Neutral lipids and ceramides in untreated human MCF-7 breast cancer cells

MCF-7 is an estrogen receptor-positive human breast cancer cell line. These cells were harvested after overnight attachment in culture, before any drug or vehicle was added, and served as the baseline of a time course testing the estrogen receptor degrader giredestrant. This panel covers triacylglycerols, diacylglycerols, ceramides and hexosylceramides measured by targeted direct-infusion mass spectrometry.

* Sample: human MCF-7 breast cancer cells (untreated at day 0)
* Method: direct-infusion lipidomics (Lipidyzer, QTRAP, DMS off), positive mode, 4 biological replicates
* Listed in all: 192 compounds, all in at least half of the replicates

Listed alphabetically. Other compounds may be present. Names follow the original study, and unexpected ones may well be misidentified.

* Cer 18:1;O2/16:0
* Cer 18:1;O2/22:0
* Cer 18:1;O2/24:0
* Cer 18:1;O2/24:1
* DG 16:0_18:1
* DG 18:1_18:1
* HexCer 18:1;O2/16:0
* HexCer with a 22:0 acyl chain
* HexCer with a 24:0 acyl chain
* HexCer with a 24:1 acyl chain
* TG 12:0_34:1
* TG 12:0_36:2
* TG 14:0_30:0
* TG 14:0_32:0
* TG 14:0_32:1
* TG 14:0_34:0
* TG 14:0_34:1
* TG 14:0_34:2
* TG 14:0_36:1
* TG 14:0_36:2
* TG 14:0_36:3
* TG 14:0_38:2
* TG 14:0_38:5
* TG 14:1_34:1
* TG 14:1_36:2
* TG 15:0_34:1
* TG 15:0_36:2
* TG 16:0_28:0
* TG 16:0_30:0
* TG 16:0_30:1
* TG 16:0_32:0
* TG 16:0_32:1
* TG 16:0_32:2
* TG 16:0_33:1
* TG 16:0_34:0
* TG 16:0_34:1
* TG 16:0_34:2
* TG 16:0_34:3
* TG 16:0_35:1
* TG 16:0_36:0
* TG 16:0_36:1
* TG 16:0_36:2
* TG 16:0_36:3
* TG 16:0_36:4
* TG 16:0_37:2
* TG 16:0_38:0
* TG 16:0_38:1
* TG 16:0_38:2
* TG 16:0_38:3
* TG 16:0_38:4
* TG 16:0_38:5
* TG 16:0_38:6
* TG 16:0_40:1
* TG 16:0_40:2
* TG 16:0_40:3
* TG 16:0_40:4
* TG 16:0_40:5
* TG 16:0_40:6
* TG 16:0_40:7
* TG 16:0_42:6
* TG 16:1_30:0
* TG 16:1_30:1
* TG 16:1_31:0
* TG 16:1_32:0
* TG 16:1_32:1
* TG 16:1_33:1
* TG 16:1_34:0
* TG 16:1_34:1
* TG 16:1_34:2
* TG 16:1_35:1
* TG 16:1_36:0
* TG 16:1_36:1
* TG 16:1_36:2
* TG 16:1_36:3
* TG 16:1_38:2
* TG 16:1_38:3
* TG 16:1_38:4
* TG 16:1_38:5
* TG 16:1_40:6
* TG 17:0_34:1
* TG 17:0_36:2
* TG 18:0_30:0
* TG 18:0_30:1
* TG 18:0_32:0
* TG 18:0_32:1
* TG 18:0_32:2
* TG 18:0_33:1
* TG 18:0_34:1
* TG 18:0_34:2
* TG 18:0_35:1
* TG 18:0_36:1
* TG 18:0_36:2
* TG 18:0_36:3
* TG 18:0_36:4
* TG 18:0_38:2
* TG 18:0_38:3
* TG 18:0_38:4
* TG 18:0_38:5
* TG 18:0_40:6
* TG 18:1_28:0
* TG 18:1_28:1
* TG 18:1_30:0
* TG 18:1_30:1
* TG 18:1_31:0
* TG 18:1_31:1
* TG 18:1_32:0
* TG 18:1_32:1
* TG 18:1_32:2
* TG 18:1_33:0
* TG 18:1_34:0
* TG 18:1_34:1
* TG 18:1_34:2
* TG 18:1_34:3
* TG 18:1_36:0
* TG 18:1_36:1
* TG 18:1_36:2
* TG 18:1_36:3
* TG 18:1_36:4
* TG 18:1_37:2
* TG 18:1_38:0
* TG 18:1_38:2
* TG 18:1_38:3
* TG 18:1_38:4
* TG 18:1_38:5
* TG 18:1_40:1
* TG 18:1_40:2
* TG 18:1_40:4
* TG 18:1_40:5
* TG 18:1_40:6
* TG 18:2_32:0
* TG 18:2_32:1
* TG 18:2_34:0
* TG 18:2_34:1
* TG 18:2_34:2
* TG 18:2_36:1
* TG 18:2_36:2
* TG 18:2_38:2
* TG 20:0_32:0
* TG 20:0_32:1
* TG 20:0_34:1
* TG 20:0_34:2
* TG 20:0_36:2
* TG 20:1_30:0
* TG 20:1_32:0
* TG 20:1_32:1
* TG 20:1_34:0
* TG 20:1_34:1
* TG 20:1_34:2
* TG 20:1_36:1
* TG 20:1_36:2
* TG 20:1_36:3
* TG 20:2_32:0
* TG 20:2_32:1
* TG 20:2_34:1
* TG 20:2_34:2
* TG 20:2_36:2
* TG 20:3_32:1
* TG 20:3_34:1
* TG 20:3_36:1
* TG 20:3_36:2
* TG 20:4_32:0
* TG 20:4_32:1
* TG 20:4_34:0
* TG 20:4_34:1
* TG 20:4_34:2
* TG 20:4_36:0
* TG 20:4_36:1
* TG 20:4_36:2
* TG 20:4_38:2
* TG 22:4_32:0
* TG 22:4_32:1
* TG 22:4_34:0
* TG 22:4_34:1
* TG 22:4_34:2
* TG 22:4_36:2
* TG 22:5_30:0
* TG 22:5_32:0
* TG 22:5_32:1
* TG 22:5_34:0
* TG 22:5_34:1
* TG 22:5_34:2
* TG 22:5_36:1
* TG 22:5_36:2
* TG 22:6_30:0
* TG 22:6_32:0
* TG 22:6_32:1
* TG 22:6_34:0
* TG 22:6_34:1
* TG 22:6_34:2
* TG 22:6_36:1
* TG 22:6_36:2
* TG 22:6_36:3

Triacylglycerols make up most of the list, alongside a few diacylglycerols, ceramides and hexosylceramides. Each triacylglycerol is named by one detected fatty acyl chain plus the summed composition of the other two, so a single molecule can appear under more than one name.